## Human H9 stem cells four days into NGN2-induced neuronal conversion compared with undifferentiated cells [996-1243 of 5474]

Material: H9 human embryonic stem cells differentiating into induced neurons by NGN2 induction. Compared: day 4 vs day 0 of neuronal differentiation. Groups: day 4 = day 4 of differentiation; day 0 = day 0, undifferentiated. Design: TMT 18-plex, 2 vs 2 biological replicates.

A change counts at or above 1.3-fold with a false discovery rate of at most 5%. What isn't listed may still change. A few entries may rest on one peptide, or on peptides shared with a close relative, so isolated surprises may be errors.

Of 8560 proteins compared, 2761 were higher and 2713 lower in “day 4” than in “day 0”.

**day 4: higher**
SCARB2 – Lysosome membrane protein 2 [Q14108] | 3.3-fold, 2/2 agree, q=2e-08
LNPEP – Leucyl-cystinyl aminopeptidase [Q9UIQ6] | 3.3-fold, 2/2 agree, q=8e-09
NUCKS1 – Nuclear ubiquitous casein and cyclin-dependent kinase substrate 1 [Q9H1E3] | 3.3-fold, 2/2 agree, q=1e-07
MAN2A2 – Alpha-mannosidase 2x [P49641] | 3.2-fold, 2/2 agree, q=1e-05
ADGRG1 – Adhesion G-protein coupled receptor G1 [Q9Y653] | 3.2-fold, 2/2 agree, q=4e-07
NLGN2 – Neuroligin-2 [Q8NFZ4] | 3.2-fold, 2/2 agree, q=7e-08
HECTD4 – Isoform of Q9Y4D8, Probable E3 ubiquitin-protein ligase HECTD4 [A0A804HJX8] | 3.2-fold, 2/2 agree, q=1e-08
SEC11C – Signal peptidase complex catalytic subunit SEC11C [Q9BY50] | 3.2-fold, 2/2 agree, q=6e-07
NFATC4 – Nuclear factor of activated T-cells, cytoplasmic 4 [Q14934] | 3.2-fold, 2/2 agree, q=9e-09
EFNB2 – Ephrin-B2 [P52799] | 3.2-fold, 2/2 agree, q=1e-07
TMOD2 – Tropomodulin-2 [Q9NZR1] | 3.2-fold, 2/2 agree, q=3e-08
SEMA4F – Semaphorin-4F [O95754] | 3.2-fold, 2/2 agree, q=2e-05
INA – Alpha-internexin [Q16352] | 3.2-fold, 2/2 agree, q=6e-05
ZFHX3 – Zinc finger homeobox protein 3 [Q15911] | 3.2-fold, 2/2 agree, q=6e-08
ASS1 – Argininosuccinate synthase [P00966] | 3.2-fold, 2/2 agree, q=1e-08
OPHN1 – Oligophrenin-1 [O60890] | 3.2-fold, 2/2 agree, q=3e-06
GPC1 – Glypican-1 [P35052] | 3.2-fold, 2/2 agree, q=2e-07
NPR1 – Atrial natriuretic peptide receptor 1 [P16066] | 3.2-fold, 2/2 agree, q=2e-06
SPTBN4 – Spectrin beta chain, non-erythrocytic 4 [Q9H254] | 3.2-fold, 2/2 agree, q=1e-08
ERCC1 – DNA excision repair protein ERCC-1 [P07992] | 3.2-fold, 2/2 agree, q=4e-08
ACP2 – Lysosomal acid phosphatase [P11117] | 3.2-fold, 2/2 agree, q=3e-07
OTULINL – Inactive ubiquitin thioesterase OTULINL [Q9NUU6] | 3.2-fold, 2/2 agree, q=1e-06
DNAJC6 – Auxilin [O75061] | 3.2-fold, 2/2 agree, q=2e-08
CELSR2 – Cadherin EGF LAG seven-pass G-type receptor 2 [Q9HCU4] | 3.2-fold, 2/2 agree, q=9e-09
TTLL7 – Tubulin polyglutamylase TTLL7 [Q6ZT98] | 3.2-fold, 2/2 agree, q=2e-06
CMTM6 – CKLF-like MARVEL transmembrane domain-containing protein 6 [Q9NX76] | 3.2-fold, 2/2 agree, q=8e-08
DMXL2 – Isoform of Q8TDJ6, DmX-like protein 2 [H0YLM8] | 3.2-fold, 2/2 agree, q=9e-09
TANGO2 – Transport and Golgi organization protein 2 homolog [Q6ICL3] | 3.2-fold, 2/2 agree, q=5e-07
CLTB – Clathrin light chain B [P09497] | 3.2-fold, 2/2 agree, q=6e-07
KCNH7 – Voltage-gated inwardly rectifying potassium channel KCNH7 [Q9NS40] | 3.2-fold, 2/2 agree, q=8e-07
ADAM9 – Disintegrin and metalloproteinase domain-containing protein 9 [Q13443] | 3.2-fold, 2/2 agree, q=2e-08
SMTNL2 – Smoothelin-like protein 2 [Q2TAL5] | 3.2-fold, 2/2 agree, q=4e-07
RTN1 – Reticulon-1 [Q16799] | 3.2-fold, 2/2 agree, q=5e-07
WRNIP1 – ATPase WRNIP1 [Q96S55] | 3.2-fold, 2/2 agree, q=9e-09
NAGLU – Alpha-N-acetylglucosaminidase [P54802] | 3.2-fold, 2/2 agree, q=9e-09
IQSEC3 – IQ motif and SEC7 domain-containing protein 3 [Q9UPP2] | 3.2-fold, 2/2 agree, q=1e-06
ANO8 – Anoctamin-8 [Q9HCE9] | 3.2-fold, 2/2 agree, q=5e-06
NAGK – N-acetyl-D-glucosamine kinase [Q9UJ70] | 3.2-fold, 2/2 agree, q=2e-08
PRKG1 – cGMP-dependent protein kinase 1 [Q13976] | 3.2-fold, 2/2 agree, q=6e-08
KIF19 – Kinesin-like protein KIF19 [Q2TAC6] | 3.2-fold, 2/2 agree, q=9e-06
ANTXR2 – Anthrax toxin receptor 2 [P58335] | 3.2-fold, 2/2 agree, q=1e-08
FPGT – Fucose-1-phosphate guanylyltransferase [O14772] | 3.2-fold, 2/2 agree, q=3e-08
CDH7 – Cadherin-7 [Q9ULB5] | 3.2-fold, 2/2 agree, q=2e-07
SEMA5B – Semaphorin-5B [Q9P283] | 3.2-fold, 2/2 agree, q=1e-07
ARID3A – AT-rich interactive domain-containing protein 3A [Q99856] | 3.1-fold, 2/2 agree, q=2e-08
HECW2 – E3 ubiquitin-protein ligase HECW2 [Q9P2P5] | 3.1-fold, 2/2 agree, q=4e-08
CAMK4 – Calcium/calmodulin-dependent protein kinase type IV [Q16566] | 3.1-fold, 2/2 agree, q=9e-09
MYLK – Myosin light chain kinase, smooth muscle [Q15746] | 3.1-fold, 2/2 agree, q=2e-08
PSAP – Prosaposin [P07602] | 3.1-fold, 2/2 agree, q=8e-08
CORO1C – Coronin-1C [Q9ULV4] | 3.1-fold, 2/2 agree, q=4e-08
FBXL16 – F-box/LRR-repeat protein 16 [Q8N461] | 3.1-fold, 2/2 agree, q=1e-07
TRIM3 – Tripartite motif-containing protein 3 [O75382] | 3.1-fold, 2/2 agree, q=1e-08
NCOA1 – Nuclear receptor coactivator 1 [Q15788] | 3.1-fold, 2/2 agree, q=1e-08
HMGB2 – High mobility group protein B2 [P26583] | 3.1-fold, 2/2 agree, q=1e-08
CST3 – Cystatin-C [P01034] | 3.1-fold, 2/2 agree, q=0.0003
SCAMP5 – Secretory carrier-associated membrane protein 5 [Q8TAC9] | 3.1-fold, 2/2 agree, q=5e-07
PHYHIPL – Phytanoyl-CoA hydroxylase-interacting protein-like [Q96FC7] | 3.1-fold, 2/2 agree, q=4e-07
LIG4 – DNA ligase 4 [P49917] | 3.1-fold, 2/2 agree, q=4e-08
PNMA2 – Paraneoplastic antigen Ma2 [Q9UL42] | 3.1-fold, 2/2 agree, q=5e-08
AKR1B1 – Aldo-keto reductase family 1 member B1 [P15121] | 3.1-fold, 2/2 agree, q=1e-08
DCXR – L-xylulose reductase [Q7Z4W1] | 3.1-fold, 2/2 agree, q=1e-08
CTBS – Di-N-acetylchitobiase [Q01459] | 3.1-fold, 2/2 agree, q=9e-08
ZNF385A – Zinc finger protein 385A [Q96PM9] | 3.1-fold, 2/2 agree, q=1e-08
MICALL2 – MICAL-like protein 2 [Q8IY33] | 3.1-fold, 2/2 agree, q=7e-07
FBXL7 – F-box/LRR-repeat protein 7 [Q9UJT9] | 3.1-fold, 2/2 agree, q=1e-05
CARMIL3 – Capping protein, Arp2/3 and myosin-I linker protein 3 [Q8ND23] | 3.1-fold, 2/2 agree, q=3e-07
TMTC2 – Protein O-mannosyl-transferase TMTC2 [Q8N394] | 3.1-fold, 2/2 agree, q=2e-06
MYO5A – Unconventional myosin-Va [Q9Y4I1] | 3.1-fold, 2/2 agree, q=1e-07
SLC22A15 – Solute carrier family 22 member 15 [Q8IZD6] | 3.1-fold, 2/2 agree, q=1e-06
SEMA6B – Semaphorin-6B [Q9H3T3] | 3-fold, 2/2 agree, q=2e-07
NADK2 – NAD kinase 2, mitochondrial [Q4G0N4] | 3-fold, 2/2 agree, q=3e-06
CPLX2 – Complexin-2 [Q6PUV4] | 3-fold, 2/2 agree, q=1e-06
SLC9A1 – Sodium/hydrogen exchanger 1 [P19634] | 3-fold, 2/2 agree, q=2e-08
FKBP7 – Peptidyl-prolyl cis-trans isomerase FKBP7 [Q9Y680] | 3-fold, 2/2 agree, q=9e-08
OSBPL3 – Oxysterol-binding protein-related protein 3 [Q9H4L5] | 3-fold, 2/2 agree, q=1e-08
PLA2G6 – 85/88 kDa calcium-independent phospholipase A2 [O60733] | 3-fold, 2/2 agree, q=3e-07
NMNAT1 – Nicotinamide/nicotinic acid mononucleotide adenylyltransferase 1 [Q9HAN9] | 3-fold, 2/2 agree, q=1e-08
SRGAP3 – SLIT-ROBO Rho GTPase-activating protein 3 [O43295] | 3-fold, 2/2 agree, q=2e-08
SMPD3 – Sphingomyelin phosphodiesterase 3 [Q9NY59] | 3-fold, 2/2 agree, q=5e-06
CD81 – CD81 antigen [P60033] | 3-fold, 2/2 agree, q=1e-08
ATM – Serine-protein kinase ATM [Q13315] | 3-fold, 2/2 agree, q=1e-08
SRR – Serine racemase [Q9GZT4] | 3-fold, 2/2 agree, q=9e-06
MSRA – Mitochondrial peptide methionine sulfoxide reductase [Q9UJ68] | 3-fold, 2/2 agree, q=4e-07
APMAP – Adipocyte plasma membrane-associated protein [Q9HDC9] | 3-fold, 2/2 agree, q=1e-08
FSD1L – FSD1-like protein [Q9BXM9] | 3-fold, 2/2 agree, q=4e-06
EPB41 – Protein 4.1 [P11171] | 3-fold, 2/2 agree, q=8e-08
HMGCL – Hydroxymethylglutaryl-CoA lyase, mitochondrial [P35914] | 3-fold, 2/2 agree, q=7e-08
CAPN5 – Calpain-5 [O15484] | 3-fold, 2/2 agree, q=1e-08
EFR3B – Protein EFR3 homolog B [Q9Y2G0] | 3-fold, 2/2 agree, q=9e-07
KDM4C – Lysine-specific demethylase 4C [Q9H3R0] | 3-fold, 2/2 agree, q=1e-08
BAG1 – BAG family molecular chaperone regulator 1 [Q99933] | 3-fold, 2/2 agree, q=2e-08
SMAD3 – Mothers against decapentaplegic homolog 3 [P84022] | 3-fold, 2/2 agree, q=2e-07
PYROXD2 – Pyridine nucleotide-disulfide oxidoreductase domain-containing protein 2 [Q8N2H3] | 3-fold, 2/2 agree, q=3e-07
CDH2 – Cadherin-2 [P19022] | 3-fold, 2/2 agree, q=5e-08
SFXN3 – Sideroflexin-3 [Q9BWM7] | 3-fold, 2/2 agree, q=4e-07
TPST1 – Protein-tyrosine sulfotransferase 1 [O60507] | 3-fold, 2/2 agree, q=8e-08
EVI5 – Ecotropic viral integration site 5 protein homolog [O60447] | 3-fold, 2/2 agree, q=1e-08
DENND4A – C-myc promoter-binding protein [Q7Z401] | 3-fold, 2/2 agree, q=4e-08
ELFN1 – Protein ELFN1 [P0C7U0] | 3-fold, 2/2 agree, q=1e-08
ASAH1 – Acid ceramidase [Q13510] | 3-fold, 2/2 agree, q=5e-08
UBE2L6 – Ubiquitin/ISG15-conjugating enzyme E2 L6 [O14933] | 2.9-fold, 2/2 agree, q=1e-07
PDZRN3 – E3 ubiquitin-protein ligase PDZRN3 [Q9UPQ7] | 2.9-fold, 2/2 agree, q=2e-08
DDHD2 – Triacylglycerol hydrolase DDHD2 [O94830] | 2.9-fold, 2/2 agree, q=1e-08
PLXNA3 – Plexin-A3 [P51805] | 2.9-fold, 2/2 agree, q=2e-08
PSD – PH and SEC7 domain-containing protein 1 [A5PKW4] | 2.9-fold, 2/2 agree, q=2e-06
ADARB2 – Double-stranded RNA-specific editase B2 [Q9NS39] | 2.9-fold, 2/2 agree, q=2e-07
PLXND1 – Plexin-D1 [Q9Y4D7] | 2.9-fold, 2/2 agree, q=1e-08
ZBED6 – Zinc finger BED domain-containing protein 6 [P86452] | 2.9-fold, 2/2 agree, q=8e-08
DGCR6 – Protein DGCR6 [Q14129] | 2.9-fold, 2/2 agree, q=5e-05
LYRM1 – LYR motif-containing protein 1 [O43325] | 2.9-fold, 2/2 agree, q=5e-08
YAF2 – YY1-associated factor 2 [Q8IY57] | 2.9-fold, 2/2 agree, q=4e-05
NPC2 – NPC intracellular cholesterol transporter 2 [P61916] | 2.9-fold, 2/2 agree, q=8e-07
GALNT11 – Polypeptide N-acetylgalactosaminyltransferase 11 [Q8NCW6] | 2.9-fold, 2/2 agree, q=1e-06
GPD1L – Glycerol-3-phosphate dehydrogenase 1-like protein [Q8N335] | 2.9-fold, 2/2 agree, q=4e-07
STS – Steryl-sulfatase [P08842] | 2.9-fold, 2/2 agree, q=5e-07
PHF21B – PHD finger protein 21B [Q96EK2] | 2.9-fold, 2/2 agree, q=1e-06
ZHX1 – Zinc fingers and homeoboxes protein 1 [Q9UKY1] | 2.9-fold, 2/2 agree, q=2e-05
MOB3A – MOB kinase activator 3A [Q96BX8] | 2.9-fold, 2/2 agree, q=2e-06
NPTX2 – Neuronal pentraxin-2 [P47972] | 2.9-fold, 2/2 agree, q=2e-08
PBK – Lymphokine-activated killer T-cell-originated protein kinase [Q96KB5] | 2.9-fold, 2/2 agree, q=1e-07
HPCAL4 – Hippocalcin-like protein 4 [Q9UM19] | 2.9-fold, 2/2 agree, q=1e-05
PRIMPOL – DNA-directed primase/polymerase protein [Q96LW4] | 2.9-fold, 2/2 agree, q=5e-08
ABCB11 – Bile salt export pump [O95342] | 2.9-fold, 2/2 agree, q=1e-06
SIRT2 – NAD-dependent protein deacetylase sirtuin-2 [Q8IXJ6] | 2.9-fold, 2/2 agree, q=6e-08

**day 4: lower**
ASPM – Abnormal spindle-like microcephaly-associated protein [Q8IZT6] | 3-fold, 2/2 agree, q=3e-08
ARHGAP19 – Rho GTPase-activating protein 19 [Q14CB8] | 3-fold, 2/2 agree, q=2e-08
ZNF462 – Zinc finger protein 462 [Q96JM2] | 3-fold, 2/2 agree, q=1e-08
UTP4 – U3 small nucleolar RNA-associated protein 4 homolog [Q969X6] | 3-fold, 2/2 agree, q=1e-08
ZFHX2 – Zinc finger homeobox protein 2 [Q9C0A1] | 3-fold, 2/2 agree, q=2e-08
CDC7 – Cell division cycle 7-related protein kinase [O00311] | 3-fold, 2/2 agree, q=4e-07
SKA3 – Spindle and kinetochore-associated protein 3 [Q8IX90] | 3-fold, 2/2 agree, q=1e-08
UCK2 – Uridine-cytidine kinase 2 [Q9BZX2] | 3-fold, 2/2 agree, q=3e-08
EPHA2 – Ephrin type-A receptor 2 [P29317] | 3-fold, 2/2 agree, q=1e-08
CENPF – Centromere protein F [P49454] | 2.9-fold, 2/2 agree, q=1e-08
CNTNAP2 – Contactin-associated protein-like 2 [Q9UHC6] | 2.9-fold, 2/2 agree, q=9e-07
DTNA – Dystrobrevin alpha [Q9Y4J8] | 2.9-fold, 2/2 agree, q=5e-07
PAK1 – Serine/threonine-protein kinase PAK 1 [Q13153] | 2.9-fold, 2/2 agree, q=2e-08
HMGB1 – High mobility group protein B1 [P09429] | 2.9-fold, 2/2 agree, q=2e-07
LYRM7 – Complex III assembly factor LYRM7 [Q5U5X0] | 2.9-fold, 2/2 agree, q=5e-05
ADGRV1 – Adhesion G-protein coupled receptor V1 [Q8WXG9] | 2.9-fold, 2/2 agree, q=4e-07
DKC1 – H/ACA ribonucleoprotein complex subunit DKC1 [O60832] | 2.9-fold, 2/2 agree, q=4e-08
ENPP1 – Ectonucleotide pyrophosphatase/phosphodiesterase family member 1 [P22413] | 2.9-fold, 2/2 agree, q=1e-08
LRRC59 – Leucine-rich repeat-containing protein 59 [Q96AG4] | 2.9-fold, 2/2 agree, q=1e-07
ZNF845 – Zinc finger protein 845 [Q96IR2] | 2.9-fold, 2/2 agree, q=8e-08
KIF20A – Kinesin-like protein KIF20A [O95235] | 2.9-fold, 2/2 agree, q=1e-08
CCDC14 – Coiled-coil domain-containing protein 14 [Q49A88] | 2.9-fold, 2/2 agree, q=3e-07
GMNN – Geminin [O75496] | 2.9-fold, 2/2 agree, q=2e-08
CKS1B – Cyclin-dependent kinases regulatory subunit 1 [P61024] | 2.9-fold, 2/2 agree, q=6e-07
MIS18A – Protein Mis18-alpha [Q9NYP9] | 2.9-fold, 2/2 agree, q=3e-08
ZDHHC9 – Palmitoyltransferase ZDHHC9 [Q9Y397] | 2.9-fold, 2/2 agree, q=1e-06
FGF13 – Fibroblast growth factor 13 [Q92913] | 2.9-fold, 2/2 agree, q=2e-06
RRP1 – Ribosomal RNA processing protein 1 homolog A [P56182] | 2.9-fold, 2/2 agree, q=2e-07
OLFM2 – Noelin-2 [O95897] | 2.9-fold, 2/2 agree, q=2e-06
VSNL1 – Visinin-like protein 1 [P62760] | 2.9-fold, 2/2 agree, q=1e-08
CDR2 – Cerebellar degeneration-related protein 2 [Q01850] | 2.9-fold, 2/2 agree, q=1e-07
PTPN14 – Tyrosine-protein phosphatase non-receptor type 14 [Q15678] | 2.9-fold, 2/2 agree, q=5e-07
HSP90AB1 – Heat shock protein HSP 90-beta [P08238] | 2.9-fold, 2/2 agree, q=2e-08
DDX25 – ATP-dependent RNA helicase DDX25 [Q9UHL0] | 2.9-fold, 2/2 agree, q=8e-07
ZNF532 – Zinc finger protein 532 [Q9HCE3] | 2.9-fold, 2/2 agree, q=1e-08
KIF14 – Kinesin-like protein KIF14 [Q15058] | 2.9-fold, 2/2 agree, q=1e-08
DEK – Protein DEK [P35659] | 2.9-fold, 2/2 agree, q=3e-07
MAN2A1 – Alpha-mannosidase 2 [Q16706] | 2.9-fold, 2/2 agree, q=1e-08
RESF1 – Retroelement silencing factor 1 [Q9HCM1] | 2.9-fold, 2/2 agree, q=1e-07
WDR74 – WD repeat-containing protein 74 [Q6RFH5] | 2.9-fold, 2/2 agree, q=8e-08
EHMT1 – Histone-lysine N-methyltransferase EHMT1 [Q9H9B1] | 2.9-fold, 2/2 agree, q=1e-08
ETV6 – Transcription factor ETV6 [P41212] | 2.9-fold, 2/2 agree, q=3e-08
MTRR – Methionine synthase reductase [Q9UBK8] | 2.9-fold, 2/2 agree, q=3e-08
NOL11 – Nucleolar protein 11 [Q9H8H0] | 2.8-fold, 2/2 agree, q=1e-08
ZNF281 – Zinc finger protein 281 [Q9Y2X9] | 2.8-fold, 2/2 agree, q=4e-08
CEP72 – Centrosomal protein of 72 kDa [Q9P209] | 2.8-fold, 2/2 agree, q=2e-07
ANLN – Anillin [Q9NQW6] | 2.8-fold, 2/2 agree, q=1e-08
COMT – Catechol O-methyltransferase [P21964] | 2.8-fold, 2/2 agree, q=3e-07
SLC27A3 – Long-chain fatty acid transport protein 3 [Q5K4L6] | 2.8-fold, 2/2 agree, q=2e-08
TCF7L1 – Transcription factor 7-like 1 [Q9HCS4] | 2.8-fold, 2/2 agree, q=2e-08
NOC2L – Nucleolar complex protein 2 homolog [Q9Y3T9] | 2.8-fold, 2/2 agree, q=2e-08
SPAG5 – Sperm-associated antigen 5 [Q96R06] | 2.8-fold, 2/2 agree, q=2e-08
SRRM1 – Serine/arginine repetitive matrix protein 1 [Q8IYB3] | 2.8-fold, 2/2 agree, q=1e-07
PDE9A – High affinity cGMP-specific 3',5'-cyclic phosphodiesterase 9A [O76083] | 2.8-fold, 2/2 agree, q=7e-06
RAD54B – DNA repair and recombination protein RAD54B [Q9Y620] | 2.8-fold, 2/2 agree, q=1e-07
DEPDC1 – DEP domain-containing protein 1A [Q5TB30] | 2.8-fold, 2/2 agree, q=7e-07
TYRO3 – Tyrosine-protein kinase receptor TYRO3 [Q06418] | 2.8-fold, 2/2 agree, q=3e-07
HACL1 – 2-hydroxyacyl-CoA lyase 1 [Q9UJ83] | 2.8-fold, 2/2 agree, q=7e-08
RCC1 – Regulator of chromosome condensation [P18754] | 2.8-fold, 2/2 agree, q=2e-08
TNS3 – Tensin-3 [Q68CZ2] | 2.8-fold, 2/2 agree, q=7e-07
CCNB2 – G2/mitotic-specific cyclin-B2 [O95067] | 2.8-fold, 2/2 agree, q=3e-07
MAZ – Myc-associated zinc finger protein [P56270] | 2.8-fold, 2/2 agree, q=2e-07
SLC29A1 – Equilibrative nucleoside transporter 1 [Q99808] | 2.8-fold, 2/2 agree, q=8e-07
CHMP2B – Charged multivesicular body protein 2b [Q9UQN3] | 2.8-fold, 2/2 agree, q=4e-08
FOXO1 – Forkhead box protein O1 [Q12778] | 2.8-fold, 2/2 agree, q=4e-08
CBX3 – Chromobox protein homolog 3 [Q13185] | 2.8-fold, 2/2 agree, q=2e-07
NUS1 – Dehydrodolichyl diphosphate synthase complex subunit NUS1 [Q96E22] | 2.8-fold, 2/2 agree, q=3e-06
ROR1 – Inactive tyrosine-protein kinase transmembrane receptor ROR1 [Q01973] | 2.8-fold, 2/2 agree, q=2e-08
TTC39C – Tetratricopeptide repeat protein 39C [Q8N584] | 2.8-fold, 2/2 agree, q=6e-08
FABP7 – Fatty acid-binding protein, brain [O15540] | 2.8-fold, 2/2 agree, q=2e-08
CHAF1B – Chromatin assembly factor 1 subunit B [Q13112] | 2.8-fold, 2/2 agree, q=2e-08
HMGA1 – High mobility group protein HMG-I/HMG-Y [P17096] | 2.8-fold, 2/2 agree, q=2e-08
TPM3 – Tropomyosin alpha-3 chain [P06753] | 2.8-fold, 2/2 agree, q=8e-05
ACACB – Acetyl-CoA carboxylase 2 [O00763] | 2.8-fold, 2/2 agree, q=2e-08
DNA2 – DNA replication ATP-dependent helicase/nuclease DNA2 [P51530] | 2.7-fold, 2/2 agree, q=2e-08
SGO2 – Shugoshin 2 [Q562F6] | 2.7-fold, 2/2 agree, q=3e-07
DIAPH3 – Protein diaphanous homolog 3 [Q9NSV4] | 2.7-fold, 2/2 agree, q=2e-08
CDK2AP1 – Cyclin-dependent kinase 2-associated protein 1 [O14519] | 2.7-fold, 2/2 agree, q=9e-06
TRIM22 – E3 ubiquitin-protein ligase TRIM22 [Q8IYM9] | 2.7-fold, 2/2 agree, q=5e-08
DTL – Denticleless protein homolog [Q9NZJ0] | 2.7-fold, 2/2 agree, q=7e-08
UTP18 – U3 small nucleolar RNA-associated protein 18 homolog [Q9Y5J1] | 2.7-fold, 2/2 agree, q=8e-08
DUSP16 – Dual specificity protein phosphatase 16 [Q9BY84] | 2.7-fold, 2/2 agree, q=6e-08
STARD4 – StAR-related lipid transfer protein 4 [Q96DR4] | 2.7-fold, 2/2 agree, q=7e-07
CSDE1 – Cold shock domain-containing protein E1 [O75534] | 2.7-fold, 2/2 agree, q=2e-08
CLSTN1 – Calsyntenin-1 [O94985] | 2.7-fold, 2/2 agree, q=5e-07
MVD – Diphosphomevalonate decarboxylase [P53602] | 2.7-fold, 2/2 agree, q=4e-08
LGR4 – Leucine-rich repeat-containing G-protein coupled receptor 4 [Q9BXB1] | 2.7-fold, 2/2 agree, q=1e-05
SLC20A1 – Sodium-dependent phosphate transporter 1 [Q8WUM9] | 2.7-fold, 2/2 agree, q=8e-08
COL18A1 – Collagen alpha-1(XVIII) chain [P39060] | 2.7-fold, 2/2 agree, q=7e-07
RCC2 – Protein RCC2 [Q9P258] | 2.7-fold, 2/2 agree, q=2e-08
KNSTRN – Small kinetochore-associated protein [Q9Y448] | 2.7-fold, 2/2 agree, q=2e-08
DHDDS – Dehydrodolichyl diphosphate synthase complex subunit DHDDS [Q86SQ9] | 2.7-fold, 2/2 agree, q=1e-06
SDC4 – Syndecan-4 [P31431] | 2.7-fold, 2/2 agree, q=1e-06
DAB1 – Disabled homolog 1 [O75553] | 2.7-fold, 2/2 agree, q=1e-06
REXO4 – RNA exonuclease 4 [Q9GZR2] | 2.7-fold, 2/2 agree, q=2e-08
BIRC5 – Baculoviral IAP repeat-containing protein 5 [O15392] | 2.7-fold, 2/2 agree, q=2e-07
PDCD11 – Protein RRP5 homolog [Q14690] | 2.7-fold, 2/2 agree, q=2e-08
CNN2 – Calponin-2 [Q99439] | 2.7-fold, 2/2 agree, q=2e-05
FAM117B – Protein FAM117B [Q6P1L5] | 2.7-fold, 2/2 agree, q=2e-07
KCT2 – Keratinocyte-associated transmembrane protein 2 [Q8NC54] | 2.7-fold, 2/2 agree, q=7e-08
SSRP1 – FACT complex subunit SSRP1 [Q08945] | 2.7-fold, 2/2 agree, q=2e-06
KIAA1217 – Sickle tail protein homolog [Q5T5P2] | 2.7-fold, 2/2 agree, q=2e-08
BRCA2 – Breast cancer type 2 susceptibility protein [P51587] | 2.7-fold, 2/2 agree, q=2e-08
HLA-DMA – HLA class II histocompatibility antigen, DM alpha chain [P28067] | 2.7-fold, 2/2 agree, q=6e-06
PLEKHA2 – Pleckstrin homology domain-containing family A member 2 [Q9HB19] | 2.7-fold, 2/2 agree, q=2e-06
RPS25 – Small ribosomal subunit protein eS25 [P62851] | 2.7-fold, 2/2 agree, q=1e-05
LMTK2 – Serine/threonine-protein kinase LMTK2 [Q8IWU2] | 2.7-fold, 2/2 agree, q=1e-06
CHST11 – Carbohydrate sulfotransferase 11 [Q9NPF2] | 2.7-fold, 2/2 agree, q=0.002
AMD1 – S-adenosylmethionine decarboxylase proenzyme [P17707] | 2.7-fold, 2/2 agree, q=3e-08
UBAP2 – Ubiquitin-associated protein 2 [Q5T6F2] | 2.7-fold, 2/2 agree, q=2e-08
KIF1C – Kinesin-like protein KIF1C [O43896] | 2.7-fold, 2/2 agree, q=2e-08
DNMT1 – DNA (cytosine-5)-methyltransferase 1 [P26358] | 2.7-fold, 2/2 agree, q=2e-08
CCDC88C – Protein Daple [Q9P219] | 2.7-fold, 2/2 agree, q=2e-08
TAP1 – Antigen peptide transporter 1 [Q03518] | 2.7-fold, 2/2 agree, q=2e-06
DSE – Dermatan-sulfate epimerase [Q9UL01] | 2.6-fold, 2/2 agree, q=6e-08
POLR1B – DNA-directed RNA polymerase I subunit RPA2 [Q9H9Y6] | 2.6-fold, 2/2 agree, q=2e-08
PLEKHB2 – Pleckstrin homology domain-containing family B member 2 [Q96CS7] | 2.6-fold, 2/2 agree, q=0.0001
ATCAY – Caytaxin [Q86WG3] | 2.6-fold, 2/2 agree, q=8e-07
IQGAP2 – Ras GTPase-activating-like protein IQGAP2 [Q13576] | 2.6-fold, 2/2 agree, q=3e-08
RAD51AP1 – RAD51-associated protein 1 [Q96B01] | 2.6-fold, 2/2 agree, q=7e-07
ABT1 – Activator of basal transcription 1 [Q9ULW3] | 2.6-fold, 2/2 agree, q=2e-06
PIK3AP1 – Phosphoinositide 3-kinase adapter protein 1 [Q6ZUJ8] | 2.6-fold, 2/2 agree, q=4e-07
CCDC120 – Coiled-coil domain-containing protein 120 [Q96HB5] | 2.6-fold, 2/2 agree, q=2e-06
DDX47 – Probable ATP-dependent RNA helicase DDX47 [Q9H0S4] | 2.6-fold, 2/2 agree, q=3e-08